## DG 18:1_24:1

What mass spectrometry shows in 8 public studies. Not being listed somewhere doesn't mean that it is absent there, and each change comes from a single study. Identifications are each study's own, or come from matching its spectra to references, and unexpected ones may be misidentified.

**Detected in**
- MIA PaCa-2 cells (Homo sapiens)  2 studies
- liver (Mus musculus)  2 studies
- basal ganglia (Mus musculus)  2 studies
- cerebellum (Mus musculus)  2 studies
- hippocampus (Mus musculus)  2 studies
- hypothalamus (Mus musculus)  2 studies
- medulla (Mus musculus)  2 studies
- midbrain (Mus musculus)  2 studies
- pons (Mus musculus)  2 studies
- thalamus (Mus musculus)  2 studies
- Abram cells (Canis lupus familiaris)  1 study
- Angus cells (Canis lupus familiaris)  1 study
- Bliley cells (Canis lupus familiaris)  1 study
- C2 cells (Canis lupus familiaris)  1 study
- CML6M cells (Canis lupus familiaris)  1 study
- CMT12 cells (Canis lupus familiaris)  1 study
- CMT27 cells (Canis lupus familiaris)  1 study
- CTAC cells (Canis lupus familiaris)  1 study
- D17 cells (Canis lupus familiaris)  1 study
- DH82 cells (Canis lupus familiaris)  1 study
- Gracie cells (Canis lupus familiaris)  1 study
- HMPOS cells (Canis lupus familiaris)  1 study
- Jones cells (Canis lupus familiaris)  1 study
- Nike cells (Canis lupus familiaris)  1 study
- OS24 cells (Canis lupus familiaris)  1 study
- OSA8 cells (Canis lupus familiaris)  1 study
- SB cells (Canis lupus familiaris)  1 study
- STSA-1 cells (Canis lupus familiaris)  1 study
- Tyler1 cells (Canis lupus familiaris)  1 study
- Tyler2 cells (Canis lupus familiaris)  1 study
- Yamane cells (Canis lupus familiaris)  1 study
- HEK293 cells (Homo sapiens)  1 study
- superior frontal white matter (Homo sapiens)  1 study
- superior parietal white matter (Homo sapiens)  1 study
- PANC-1 cells (Homo sapiens)  1 study
- adrenal gland (Mus musculus)  1 study
- brain (Mus musculus)  1 study
- brown adipose tissue (Mus musculus)  1 study
- kidney (Mus musculus)  1 study
- small intestine (Mus musculus)  1 study
- white adipose tissue (Mus musculus)  1 study
- cerebral cortex (Mus musculus)  1 study
- olfactory bulb (Mus musculus)  1 study
- liver tumor (Mus musculus)  1 study

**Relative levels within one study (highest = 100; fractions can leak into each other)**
- Mus musculus: medulla 100, pons 95, cerebellum 78, thalamus 65, down to olfactory bulb 10

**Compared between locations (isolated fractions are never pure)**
- cerebellum vs cerebral cortex [brain regions of 92-week-old wild-type C57BL/6N mice]: 3x higher (n=16)